Title: LOC100285398 (Beta-propeller domain of methanol dehydrogenase type) in Zea mays

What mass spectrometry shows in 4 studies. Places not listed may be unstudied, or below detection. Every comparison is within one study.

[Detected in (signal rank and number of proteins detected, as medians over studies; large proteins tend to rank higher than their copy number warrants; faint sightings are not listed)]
* leaf  #150 of 1500 (3 studies, 76 to 420)

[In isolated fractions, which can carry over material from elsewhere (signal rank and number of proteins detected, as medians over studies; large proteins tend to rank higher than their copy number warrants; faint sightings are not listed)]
* leaf, depleted of abundant proteins  #330 of 2100 (1 study)

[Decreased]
* PEG osmotic stress vs control in tolerant line — leaves of popcorn maize seedlings of the osmotic-tolerant inbred line 1824-2 — 3.3× (n=3)
* PEG osmotic stress vs control in sensitive line — leaves of popcorn maize seedlings of the osmotic-sensitive inbred line 1877-3 — 20× (n=3)